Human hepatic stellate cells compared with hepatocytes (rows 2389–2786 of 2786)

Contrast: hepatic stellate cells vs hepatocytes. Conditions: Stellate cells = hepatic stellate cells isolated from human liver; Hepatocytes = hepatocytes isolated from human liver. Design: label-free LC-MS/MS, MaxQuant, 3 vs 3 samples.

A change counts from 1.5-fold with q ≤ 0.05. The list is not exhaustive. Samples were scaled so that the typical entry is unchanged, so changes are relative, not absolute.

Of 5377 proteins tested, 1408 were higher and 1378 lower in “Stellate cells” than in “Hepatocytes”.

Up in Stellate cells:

| Gene name | Protein | Factor |
| --- | --- | --- |
| TRAM2 | Translocating chain-associated membrane protein 2 | 2.7× |
| AP2M1 | AP-2 complex subunit mu | 2.7× |
| CDIPT | CDP-diacylglycerol--inositol 3-phosphatidyltransferase | 2.7× |
| ATG7 | Ubiquitin-like modifier-activating enzyme ATG7 | 2.7× |
| PPP2R2A | Serine/threonine-protein phosphatase 2A 55 kDa regulatory subunit B alpha isoform | 2.7× |
| HECTD1 | E3 ubiquitin-protein ligase HECTD1 | 2.7× |
| ELMO2 | Engulfment and cell motility protein 2 | 2.7× |
| CLN3 | Battenin | 2.7× |
| GBF1 | Golgi-specific brefeldin A-resistance guanine nucleotide exchange factor 1 | 2.6× |
| SRSF9 | Serine/arginine-rich splicing factor 9 | 2.6× |
| BSG | Basigin | 2.6× |
| TRIP12 | E3 ubiquitin-protein ligase TRIP12 | 2.6× |
| MCTS1 | Malignant T-cell-amplified sequence 1 | 2.6× |
| SNX3 | Sorting nexin-3 | 2.6× |
| SRI | Sorcin | 2.6× |
| ESYT2 | Extended synaptotagmin-2 | 2.6× |
| RELA | Transcription factor p65 | 2.6× |
| ASCC3 | Activating signal cointegrator 1 complex subunit 3 | 2.6× |
| PAFAH1B1 | Platelet-activating factor acetylhydrolase IB subunit beta | 2.6× |
| KPNB1 | Importin subunit beta-1 | 2.6× |
| YWHAH | 14-3-3 protein eta | 2.6× |
| RRS1 | Ribosome biogenesis regulatory protein homolog | 2.6× |
| EIF2S1 | Eukaryotic translation initiation factor 2 subunit 1 | 2.6× |
| RUVBL2 | RuvB-like 2 | 2.6× |
| VPS35L | VPS35 endosomal protein-sorting factor-like | 2.6× |
| COG6 | Conserved oligomeric Golgi complex subunit 6 | 2.6× |
| SUPT16H | FACT complex subunit SPT16 | 2.6× |
| CDC37 | Hsp90 co-chaperone Cdc37 | 2.6× |
| PLAA | Phospholipase A-2-activating protein | 2.6× |
| RANGAP1 | Ran GTPase-activating protein 1 | 2.5× |
| COPS3 | COP9 signalosome complex subunit 3 | 2.5× |
| VMA21 | Vacuolar ATPase assembly integral membrane protein VMA21 | 2.5× |
| TUBGCP2 | Gamma-tubulin complex component 2 | 2.5× |
| LASP1 | LIM and SH3 domain protein 1 | 2.5× |
| EIF2S2 | Eukaryotic translation initiation factor 2 subunit 2 | 2.5× |
| TOP2B | DNA topoisomerase 2-beta | 2.5× |
| NPLOC4 | Nuclear protein localization protein 4 homolog | 2.5× |
| GET3 | ATPase GET3 | 2.5× |
| GCN1 | Stalled ribosome sensor GCN1 | 2.5× |
| RUVBL1 | RuvB-like 1 | 2.5× |
| LMNA | Prelamin-A/C | 2.5× |
| HNRNPDL | Heterogeneous nuclear ribonucleoprotein D-like | 2.5× |
| HUWE1 | E3 ubiquitin-protein ligase HUWE1 | 2.5× |
| CAPZA1 | F-actin-capping protein subunit alpha-1 | 2.5× |
| CAMLG | Guided entry of tail-anchored proteins factor CAMLG | 2.5× |
| PRRC2C | Protein PRRC2C | 2.5× |
| SLC39A7 | Zinc transporter SLC39A7 | 2.5× |
| EIF5B | Eukaryotic translation initiation factor 5B | 2.5× |
| PVR | Poliovirus receptor | 2.5× |
| RO60 | RNA-binding protein RO60 | 2.5× |
| NOL10 | Nucleolar protein 10 | 2.4× |
| CIRBP | Cold-inducible RNA-binding protein | 2.4× |
| GPR107 | Protein GPR107 | 2.4× |
| CCDC22 | Coiled-coil domain-containing protein 22 | 2.4× |
| PPP2R1A | Serine/threonine-protein phosphatase 2A 65 kDa regulatory subunit A alpha isoform | 2.4× |
| COPS5 | COP9 signalosome complex subunit 5 | 2.4× |
| TRIM28 | Transcription intermediary factor 1-beta | 2.4× |
| ARPC4 | Actin-related protein 2/3 complex subunit 4 | 2.4× |
| ARF4 | ADP-ribosylation factor 4 | 2.4× |
| CPNE1 | Copine-1 | 2.4× |
| RAB32 | Ras-related protein Rab-32 | 2.4× |
| PSMC1 | 26S proteasome regulatory subunit 4 | 2.4× |
| GFPT1 | Glutamine--fructose-6-phosphate aminotransferase [isomerizing] 1 | 2.4× |
| HEXA | Beta-hexosaminidase subunit alpha | 2.4× |
| NCKAP1 | Nck-associated protein 1 | 2.3× |
| FUBP1 | Far upstream element-binding protein 1 | 2.3× |
| CLIP1 | CAP-Gly domain-containing linker protein 1 | 2.3× |
| CCT4 | T-complex protein 1 subunit delta | 2.3× |
| PELP1 | Proline-, glutamic acid- and leucine-rich protein 1 | 2.3× |
| VPS35 | Vacuolar protein sorting-associated protein 35 | 2.3× |
| ACBD3 | Golgi resident protein GCP60 | 2.3× |
| RRAS2 | Ras-related protein R-Ras2 | 2.3× |
| PPP1CA | Serine/threonine-protein phosphatase PP1-alpha catalytic subunit | 2.3× |
| GPS1 | COP9 signalosome complex subunit 1 | 2.2× |
| UBE2I | SUMO-conjugating enzyme UBC9 | 2.2× |
| CAD | Multifunctional protein CAD | 2.2× |
| RAB11B | Ras-related protein Rab-11B | 2.2× |
| DHX29 | ATP-dependent RNA helicase DHX29 | 2.2× |
| RAB3GAP2 | Rab3 GTPase-activating protein non-catalytic subunit | 2.2× |
| GNAI2 | Guanine nucleotide-binding protein G(i) subunit alpha-2 | 2.2× |
| ACTG1 | Actin, cytoplasmic 2 | 2.1× |
| VAMP3 | Vesicle-associated membrane protein 3 | 2.1× |
| EPRS1 | Bifunctional glutamate/proline--tRNA ligase | 2.1× |
| UBR4 | E3 ubiquitin-protein ligase UBR4 | 2.1× |
| CTSA | Lysosomal protective protein | 2.1× |
| PELO | Protein pelota homolog | 2.1× |
| BRIX1 | Ribosome biogenesis protein BRX1 homolog | 2.1× |
| HNRNPA1/HNRNPA1L2 | Heterogeneous nuclear ribonucleoprotein A1 | 2.1× |
| MARS1 | Methionine--tRNA ligase, cytoplasmic | 2.1× |
| FTH1 | Ferritin heavy chain | 2× |
| PACSIN2 | Protein kinase C and casein kinase substrate in neurons protein 2 | 2× |
| VPS29 | Vacuolar protein sorting-associated protein 29 | 2× |
| CDC42 | Cell division control protein 42 homolog | 2× |
| ME2 | NAD-dependent malic enzyme, mitochondrial | 2× |
| GNB1 | Guanine nucleotide-binding protein G(I)/G(S)/G(T) subunit beta-1 | 2× |
| RAC2 | Ras-related C3 botulinum toxin substrate 2 | 2× |
| MYBBP1A | Myb-binding protein 1A | 2× |
| RAC1 | Ras-related C3 botulinum toxin substrate 1 | 2× |
| RPS5 | Small ribosomal subunit protein uS7 | 2× |
| NME2 | Nucleoside diphosphate kinase B | 2× |
| CYFIP1 | Cytoplasmic FMR1-interacting protein 1 | 1.9× |
| RSL1D1 | Ribosomal L1 domain-containing protein 1 | 1.9× |
| ETF1 | Eukaryotic peptide chain release factor subunit 1 | 1.9× |
| SCARB2 | Lysosome membrane protein 2 | 1.9× |
| ARPC2 | Actin-related protein 2/3 complex subunit 2 | 1.9× |
| CHP1 | Calcineurin B homologous protein 1 | 1.9× |
| SYPL1 | Synaptophysin-like protein 1 | 1.9× |
| ACTN4 | Alpha-actinin-4 | 1.9× |
| CAMK2D | Calcium/calmodulin-dependent protein kinase type II subunit delta | 1.9× |
| DDX3X/DDX3Y | ATP-dependent RNA helicase DDX3X | 1.9× |
| DDX5 | Probable ATP-dependent RNA helicase DDX5 | 1.9× |
| FAM114A1 | Protein NOXP20 | 1.9× |
| NSF | Vesicle-fusing ATPase | 1.8× |
| LRRFIP1 | Leucine-rich repeat flightless-interacting protein 1 | 1.8× |
| EMC1 | ER membrane protein complex subunit 1 | 1.8× |
| ILF3 | Interleukin enhancer-binding factor 3 | 1.8× |
| PDCD6IP | Programmed cell death 6-interacting protein | 1.8× |
| CCT8 | T-complex protein 1 subunit theta | 1.8× |
| PSMC6 | 26S proteasome regulatory subunit 10B | 1.7× |
| PALM2AKAP2 | PALM2-AKAP2 fusion protein | 1.7× |
| CCT5 | T-complex protein 1 subunit epsilon | 1.7× |
| CAPZB | F-actin-capping protein subunit beta | 1.7× |
| TMOD3 | Tropomodulin-3 | 1.6× |

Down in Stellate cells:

| Gene | Protein | Factor |
| --- | --- | --- |
| NNMT | Nicotinamide N-methyltransferase | 4× |
| AVL9 | Late secretory pathway protein AVL9 homolog | 4× |
| FOXRED1 | FAD-dependent oxidoreductase domain-containing protein 1 | 4× |
| ATP5PD | ATP synthase peripheral stalk subunit d, mitochondrial | 4× |
| ERP29 | Endoplasmic reticulum resident protein 29 | 4× |
| SLC25A1 | Tricarboxylate transport protein, mitochondrial | 4× |
| FNDC3A | Fibronectin type-III domain-containing protein 3A | 4× |
| PHB2 | Prohibitin-2 | 3.9× |
| KRT18 | Keratin, type I cytoskeletal 18 | 3.9× |
| PGAM5 | Serine/threonine-protein phosphatase PGAM5, mitochondrial | 3.9× |
| DHRSX | Polyprenol dehydrogenase | 3.9× |
| AKAP10 | A-kinase anchor protein 10, mitochondrial | 3.9× |
| TMEM11 | Transmembrane protein 11, mitochondrial | 3.9× |
| DMD | Dystrophin | 3.9× |
| REPIN1 | DNA-binding protein REPIN1 | 3.9× |
| MPDU1 | Mannose-P-dolichol utilization defect 1 protein | 3.9× |
| ATP5F1A | ATP synthase F(1) complex subunit alpha, mitochondrial | 3.9× |
| ALG12 | Dol-P-Man:Man(7)GlcNAc(2)-PP-Dol alpha-1,6-mannosyltransferase | 3.8× |
| PDIA5 | Protein disulfide-isomerase A5 | 3.8× |
| TIMM8B | Mitochondrial import inner membrane translocase subunit Tim8 B | 3.8× |
| NME3 | Nucleoside diphosphate kinase 3 | 3.8× |
| DCAF1 | DDB1- and CUL4-associated factor 1 | 3.8× |
| MRPS11 | Small ribosomal subunit protein uS11m | 3.8× |
| TIMM29 | Mitochondrial import inner membrane translocase subunit Tim29 | 3.8× |
| TAPT1 | Transmembrane anterior posterior transformation protein 1 homolog | 3.8× |
| CLPX | ATP-dependent clpX-like chaperone, mitochondrial | 3.8× |
| EML4 | Echinoderm microtubule-associated protein-like 4 | 3.8× |
| CCDC90B | Coiled-coil domain-containing protein 90B, mitochondrial | 3.8× |
| PHB1 | Prohibitin 1 | 3.8× |
| SLC9B2 | Sodium/hydrogen exchanger 9B2 | 3.7× |
| ATP5F1B | ATP synthase F(1) complex subunit beta, mitochondrial | 3.7× |
| GXYLT1 | Glucoside xylosyltransferase 1 | 3.7× |
| MT-ATP6 | ATP synthase F(0) complex subunit a | 3.7× |
| PSME2 | Proteasome activator complex subunit 2 | 3.7× |
| CYCS | Cytochrome c | 3.7× |
| LSS | Lanosterol synthase | 3.7× |
| COX5A | Cytochrome c oxidase subunit 5A, mitochondrial | 3.7× |
| SPCS3 | Signal peptidase complex subunit 3 | 3.7× |
| ECSIT | Evolutionarily conserved signaling intermediate in Toll pathway, mitochondrial | 3.7× |
| MT-ND1 | NADH-ubiquinone oxidoreductase chain 1 | 3.7× |
| TMCO1 | Calcium load-activated calcium channel | 3.7× |
| ZNRD2 | Protein ZNRD2 | 3.6× |
| SLC25A44 | Solute carrier family 25 member 44 | 3.6× |
| OPA3 | Optic atrophy 3 protein | 3.6× |
| BPNT1 | 3'(2'),5'-bisphosphate nucleotidase 1 | 3.6× |
| PEX16 | Peroxisomal membrane protein PEX16 | 3.6× |
| SRPRA | Signal recognition particle receptor subunit alpha | 3.6× |
| NDUFB1 | NADH dehydrogenase [ubiquinone] 1 beta subcomplex subunit 1 | 3.6× |
| TEFM | Transcription elongation factor, mitochondrial | 3.5× |
| SCO2 | Protein SCO2 homolog, mitochondrial | 3.5× |
| MRM3 | rRNA methyltransferase 3, mitochondrial | 3.5× |
| WDR45 | WD repeat domain phosphoinositide-interacting protein 4 | 3.5× |
| DNAJA1 | DnaJ homolog subfamily A member 1 | 3.5× |
| LONP1 | Lon protease homolog, mitochondrial | 3.5× |
| PARK7 | Parkinson disease protein 7 | 3.5× |
| WWP1 | NEDD4-like E3 ubiquitin-protein ligase WWP1 | 3.5× |
| MIX23 | Protein MIX23 | 3.5× |
| PRKAR2A | cAMP-dependent protein kinase type II-alpha regulatory subunit | 3.4× |
| PDXDC1 | Pyridoxal-dependent decarboxylase domain-containing protein 1 | 3.4× |
| OS9 | Protein OS-9 | 3.4× |
| USP30 | Ubiquitin carboxyl-terminal hydrolase 30 | 3.4× |
| PARP10 | Protein mono-ADP-ribosyltransferase PARP10 | 3.4× |
| PRPSAP1 | Phosphoribosyl pyrophosphate synthase-associated protein 1 | 3.4× |
| IARS2 | Isoleucine--tRNA ligase, mitochondrial | 3.4× |
| ERLIN1 | Erlin-1 | 3.4× |
| IDI1 | Isopentenyl-diphosphate Delta-isomerase 1 | 3.4× |
| PRDX6 | Peroxiredoxin-6 | 3.4× |
| DHRS7 | Dehydrogenase/reductase SDR family member 7 | 3.4× |
| HEBP1 | Heme-binding protein 1 | 3.4× |
| ADH5 | Alcohol dehydrogenase class-3 | 3.4× |
| ATP5MG | ATP synthase F(0) complex subunit g, mitochondrial | 3.4× |
| TIMMDC1 | Complex I assembly factor TIMMDC1, mitochondrial | 3.4× |
| AFG1L | AFG1-like ATPase | 3.4× |
| HSPA9 | Stress-70 protein, mitochondrial | 3.4× |
| CTSD | Cathepsin D | 3.4× |
| LARS1 | Leucine--tRNA ligase, cytoplasmic | 3.4× |
| CARHSP1 | Calcium-regulated heat-stable protein 1 | 3.4× |
| KRTCAP2 | Dolichyl-diphosphooligosaccharide--protein glycosyltransferase subunit KCP2 | 3.3× |
| LMF1 | Lipase maturation factor 1 | 3.3× |
| NDUFB3 | NADH dehydrogenase [ubiquinone] 1 beta subcomplex subunit 3 | 3.3× |
| NDUFS5 | NADH dehydrogenase [ubiquinone] iron-sulfur protein 5 | 3.3× |
| MDH1 | Malate dehydrogenase, cytoplasmic | 3.3× |
| UGDH | UDP-glucose 6-dehydrogenase | 3.3× |
| GSDMD | Gasdermin-D | 3.3× |
| PISD | Phosphatidylserine decarboxylase proenzyme, mitochondrial | 3.3× |
| ETHE1 | Persulfide dioxygenase ETHE1, mitochondrial | 3.2× |
| RHOT1 | Mitochondrial Rho GTPase 1 | 3.2× |
| RNF170 | E3 ubiquitin-protein ligase RNF170 | 3.2× |
| RPLP1 | Large ribosomal subunit protein P1 | 3.2× |
| LMAN1 | Protein ERGIC-53 | 3.2× |
| MTCH1 | Mitochondrial carrier homolog 1 | 3.2× |
| TMEM70 | Transmembrane protein 70, mitochondrial | 3.2× |
| HINT1 | Adenosine 5'-monophosphoramidase HINT1 | 3.2× |
| NDUFA8 | NADH dehydrogenase [ubiquinone] 1 alpha subcomplex subunit 8 | 3.2× |
| FLAD1 | FAD synthase | 3.2× |
| COX11 | Cytochrome c oxidase assembly protein COX11, mitochondrial | 3.2× |
| APOOL | MICOS complex subunit MIC27 | 3.2× |
| TIMM13 | Mitochondrial import inner membrane translocase subunit Tim13 | 3.2× |
| SLC25A5 | ADP/ATP translocase 2 | 3.2× |
| ERLIN2 | Erlin-2 | 3.2× |
| TUFM | Elongation factor Tu, mitochondrial | 3.2× |
| CYP51A1 | Lanosterol 14-alpha demethylase | 3.2× |
| SCRIB | Protein scribble homolog | 3.1× |
| SLC35A4 | SLC35A4 upstream open reading frame protein | 3.1× |
| SIAE | Sialate O-acetylesterase | 3.1× |
| NFIC | Nuclear factor 1 C-type | 3.1× |
| SLC25A4 | ADP/ATP translocase 1 | 3.1× |
| BID | BH3-interacting domain death agonist | 3.1× |
| SGPL1 | Sphingosine-1-phosphate lyase 1 | 3.1× |
| COX20 | Cytochrome c oxidase assembly protein COX20, mitochondrial | 3.1× |
| TMEM126A | Transmembrane protein 126A | 3.1× |
| RETREG3 | Reticulophagy regulator 3 | 3.1× |
| JAGN1 | Protein jagunal homolog 1 | 3.1× |
| GHITM | Growth hormone-inducible transmembrane protein | 3× |
| LACTB | Serine beta-lactamase-like protein LACTB, mitochondrial | 3× |
| TMED5 | Transmembrane emp24 domain-containing protein 5 | 3× |
| COX5B | Cytochrome c oxidase subunit 5B, mitochondrial | 3× |
| HACD3 | Very-long-chain (3R)-3-hydroxyacyl-CoA dehydratase 3 | 3× |
| AMFR | E3 ubiquitin-protein ligase AMFR | 3× |
| MT-ND5 | NADH-ubiquinone oxidoreductase chain 5 | 3× |
| MIA3 | Transport and Golgi organization protein 1 homolog | 3× |
| RMDN3 | Regulator of microtubule dynamics protein 3 | 3× |
| MTDH | Protein LYRIC | 3× |
| TCTA | T-cell leukemia translocation-altered gene protein | 3× |
| GRPEL1 | GrpE protein homolog 1, mitochondrial | 3× |
| MGST3 | Glutathione S-transferase 3, mitochondrial | 3× |
| HACD2 | Very-long-chain (3R)-3-hydroxyacyl-CoA dehydratase 2 | 3× |
| DLAT | Dihydrolipoyllysine-residue acetyltransferase component of pyruvate dehydrogenase complex, mitochondrial | 3× |
| ALG3 | Dol-P-Man:Man(5)GlcNAc(2)-PP-Dol alpha-1,3-mannosyltransferase | 3× |
| UBXN4 | UBX domain-containing protein 4 | 3× |
| ALG6 | Dolichyl pyrophosphate Man9GlcNAc2 alpha-1,3-glucosyltransferase | 2.9× |
| SEC23B | Protein transport protein Sec23B | 2.9× |
| SQOR | Sulfide:quinone oxidoreductase, mitochondrial | 2.9× |
| TOP3A | DNA topoisomerase 3-alpha | 2.9× |
| CAPN5 | Calpain-5 | 2.9× |
| PRDX4 | Peroxiredoxin-4 | 2.9× |
| MT-ND6 | NADH-ubiquinone oxidoreductase chain 6 | 2.9× |
| CMC1 | COX assembly mitochondrial protein homolog | 2.8× |
| LARS2 | Leucine--tRNA ligase, mitochondrial | 2.8× |
| GGT1/GGT3P/GGT2P | Glutathione hydrolase 1 proenzyme | 2.8× |
| NLN | Neurolysin, mitochondrial | 2.8× |
| SRPRB | Signal recognition particle receptor subunit beta | 2.8× |
| FARP1 | FERM, ARHGEF and pleckstrin domain-containing protein 1 | 2.8× |
| DLST | Dihydrolipoyllysine-residue succinyltransferase component of 2-oxoglutarate dehydrogenase complex, mitochondrial | 2.8× |
| JUP | Junction plakoglobin | 2.8× |
| ERP44 | Endoplasmic reticulum resident protein 44 | 2.8× |
| ABLIM1 | Actin-binding LIM protein 1 | 2.8× |
| ACACA | Acetyl-CoA carboxylase 1 | 2.8× |
| MOGS | Mannosyl-oligosaccharide glucosidase | 2.8× |
| GHDC | GH3 domain-containing protein | 2.8× |
| STIM1 | Stromal interaction molecule 1 | 2.7× |
| VAPB | Vesicle-associated membrane protein-associated protein B/C | 2.7× |
| NSDHL | Sterol-4-alpha-carboxylate 3-dehydrogenase, decarboxylating | 2.7× |
| GLRX | Glutaredoxin-1 | 2.7× |
| FN3KRP | Ketosamine-3-kinase | 2.7× |
| TUBA4A | Tubulin alpha-4A chain | 2.7× |
| TBC1D15 | TBC1 domain family member 15 | 2.7× |
| PRRC1 | Protein PRRC1 | 2.7× |
| PERP | p53 apoptosis effector related to PMP-22 | 2.7× |
| CYB5B | Cytochrome b5 type B | 2.7× |
| NIPSNAP3A | Protein NipSnap homolog 3A | 2.7× |
| HSPA1B/HSPA1A | Heat shock 70 kDa protein 1B | 2.6× |
| HSP90B1 | Endoplasmin | 2.6× |
| DERL1 | Derlin-1 | 2.6× |
| CROT | Peroxisomal carnitine O-octanoyltransferase | 2.6× |
| ACAD9 | Complex I assembly factor ACAD9, mitochondrial | 2.6× |
| TEP1 | Telomerase protein component 1 | 2.6× |
| ALG8 | Dolichyl pyrophosphate Glc1Man9GlcNAc2 alpha-1,3-glucosyltransferase | 2.6× |
| GNPAT | Dihydroxyacetone phosphate acyltransferase | 2.6× |
| RRBP1 | Ribosome-binding protein 1 | 2.6× |
| VAMP8 | Vesicle-associated membrane protein 8 | 2.6× |
| TIMM23/TIMM23B | Mitochondrial import inner membrane translocase subunit Tim23 | 2.6× |
| RPL36AL/RPL36A | Ribosomal protein eL42-like | 2.6× |
| ODR4 | Protein odr-4 homolog | 2.6× |
| PRDX2 | Peroxiredoxin-2 | 2.6× |
| PYM1 | Partner of Y14 and mago | 2.6× |
| CNPY3 | Protein canopy homolog 3 | 2.6× |
| AP2B1 | AP-2 complex subunit beta | 2.5× |
| LMAN2 | Vesicular integral-membrane protein VIP36 | 2.5× |
| SEC24B | Protein transport protein Sec24B | 2.5× |
| DCAKD | Dephospho-CoA kinase domain-containing protein | 2.5× |
| ALDH16A1 | Aldehyde dehydrogenase family 16 member A1 | 2.5× |
| CDK5RAP3 | CDK5 regulatory subunit-associated protein 3 | 2.5× |
| H3-3A | Histone H3.3 | 2.5× |
| P4HB | Protein disulfide-isomerase | 2.5× |
| UFL1 | E3 UFM1-protein ligase 1 | 2.5× |
| TTLL12 | Tubulin--tyrosine ligase-like protein 12 | 2.5× |
| ALG2 | Alpha-1,3/1,6-mannosyltransferase ALG2 | 2.5× |
| APEH | Acylamino-acid-releasing enzyme | 2.5× |
| SURF4 | Surfeit locus protein 4 | 2.5× |
| RPS15 | Small ribosomal subunit protein uS19 | 2.5× |
| PTDSS1 | Phosphatidylserine synthase 1 | 2.4× |
| PSME1 | Proteasome activator complex subunit 1 | 2.4× |
| PCYOX1 | Prenylcysteine oxidase 1 | 2.4× |
| CLPP | ATP-dependent Clp protease proteolytic subunit, mitochondrial | 2.4× |
| DDRGK1 | DDRGK domain-containing protein 1 | 2.4× |
| AARS2 | Alanine--tRNA ligase, mitochondrial | 2.4× |
| DPP7 | Dipeptidyl peptidase 2 | 2.4× |
| CTNND1 | Catenin delta-1 | 2.4× |
| SLC67A1 | Solute carrier family 67 member A1 | 2.4× |
| SUMF2 | Inactive C-alpha-formylglycine-generating enzyme 2 | 2.4× |
| ALG5 | Dolichyl-phosphate beta-glucosyltransferase | 2.4× |
| DPAGT1 | UDP-N-acetylglucosamine--dolichyl-phosphate N-acetylglucosaminephosphotransferase | 2.4× |
| PARP1 | Poly [ADP-ribose] polymerase 1 | 2.4× |
| H3-7 | Histone H3-7 | 2.3× |
| ORMDL2 | ORM1-like protein 2 | 2.3× |
| GPI | Glucose-6-phosphate isomerase | 2.3× |
| FAM8A1 | Protein FAM8A1 | 2.3× |
| ACP2 | Lysosomal acid phosphatase | 2.3× |
| TMEM208 | Transmembrane protein 208 | 2.3× |
| PPCS | Phosphopantothenate--cysteine ligase | 2.3× |
| OGDH | 2-oxoglutarate dehydrogenase complex component E1 | 2.3× |
| NAXE | NAD(P)H-hydrate epimerase | 2.3× |
| MESD | LRP chaperone MESD | 2.2× |
| STAT3 | Signal transducer and activator of transcription 3 | 2.2× |
| PMPCA | Mitochondrial-processing peptidase subunit alpha | 2.2× |
| FMC1/LUC7L2 | Protein FMC1 homolog | 2.2× |
| SLC25A3 | Solute carrier family 25 member 3 | 2.2× |
| FASN | Fatty acid synthase | 2.2× |
| ANPEP | Aminopeptidase N | 2.2× |
| PRDX5 | Peroxiredoxin-5, mitochondrial | 2.2× |
| H2AC18/H2AC20 | Histone H2A type 2-A | 2.2× |
| ARHGAP35 | Rho GTPase-activating protein 35 | 2.2× |
| MYO1B | Unconventional myosin-Ib | 2.2× |
| ERO1A | ERO1-like protein alpha | 2.1× |
| IDH3A | Isocitrate dehydrogenase [NAD] subunit alpha, mitochondrial | 2.1× |
| SSR4 | Translocon-associated protein subunit delta | 2.1× |
| PDHA1 | Pyruvate dehydrogenase E1 component subunit alpha, somatic form, mitochondrial | 2.1× |
| SLC25A6 | ADP/ATP translocase 3 | 2.1× |
| RAB14 | Ras-related protein Rab-14 | 2.1× |
| MTX1 | Metaxin-1 | 2.1× |
| HSPA5 | Endoplasmic reticulum chaperone BiP | 2.1× |
| TM9SF2 | Transmembrane 9 superfamily member 2 | 2.1× |
| UGGT1 | UDP-glucose:glycoprotein glucosyltransferase 1 | 2.1× |
| RPN1 | Dolichyl-diphosphooligosaccharide--protein glycosyltransferase subunit 1 | 2.1× |
| LRPPRC | Leucine-rich PPR motif-containing protein, mitochondrial | 2.1× |
| CPNE3 | Copine-3 | 2.1× |
| SEL1L | Protein sel-1 homolog 1 | 2× |
| H4C1 | Histone H4 | 2× |
| PON2 | Serum paraoxonase/arylesterase 2 | 2× |
| SND1 | Staphylococcal nuclease domain-containing protein 1 | 2× |
| SEC61B | Protein transport protein Sec61 subunit beta | 2× |
| PDIA3 | Protein disulfide-isomerase A3 | 2× |
| TMPO | Lamina-associated polypeptide 2, isoforms beta/gamma | 2× |
| PREB | Guanine nucleotide-exchange factor SEC12 | 2× |
| RER1 | Protein RER1 | 2× |
| SPTAN1 | Spectrin alpha chain, non-erythrocytic 1 | 2× |
| ANXA4 | Annexin A4 | 2× |
| TGM2 | Protein-glutamine gamma-glutamyltransferase 2 | 2× |
| MTX2 | Metaxin-2 | 2× |
| PGRMC2 | Membrane-associated progesterone receptor component 2 | 2× |
| GANAB | Neutral alpha-glucosidase AB | 2× |
| SGPP1 | Sphingosine-1-phosphate phosphatase 1 | 2× |
| PDIA6 | Protein disulfide-isomerase A6 | 2× |
| CALR | Calreticulin | 1.9× |
| TJP1 | Tight junction protein 1 | 1.9× |
| TMEM33 | Transmembrane protein 33 | 1.9× |
| SACM1L | Phosphatidylinositol-3-phosphatase SAC1 | 1.9× |
| PRKCSH | Glucosidase 2 subunit beta | 1.9× |
| HSD17B12 | Very-long-chain 3-oxoacyl-CoA reductase | 1.9× |
| PNPT1 | Polyribonucleotide nucleotidyltransferase 1, mitochondrial | 1.9× |
| LMNB1 | Lamin-B1 | 1.9× |
| TICAM2/TMED7 | TIR domain-containing adapter molecule 2 | 1.9× |
| DDOST | Dolichyl-diphosphooligosaccharide--protein glycosyltransferase 48 kDa subunit | 1.8× |
| CANX | Calnexin | 1.8× |
| SEC24C | Protein transport protein Sec24C | 1.8× |
| CTNNA1 | Catenin alpha-1 | 1.8× |
| STT3A | Dolichyl-diphosphooligosaccharide--protein glycosyltransferase subunit STT3A | 1.8× |
| RPN2 | Dolichyl-diphosphooligosaccharide--protein glycosyltransferase subunit 2 | 1.8× |
| SEC63 | Translocation protein SEC63 homolog | 1.8× |
| SOD2 | Superoxide dismutase [Mn], mitochondrial | 1.8× |
| TMED10 | Transmembrane emp24 domain-containing protein 10 | 1.8× |
| SPTBN1 | Spectrin beta chain, non-erythrocytic 1 | 1.7× |
| C1QBP | Complement component 1 Q subcomponent-binding protein, mitochondrial | 1.7× |
| RPS4X | Small ribosomal subunit protein eS4, X isoform | 1.6× |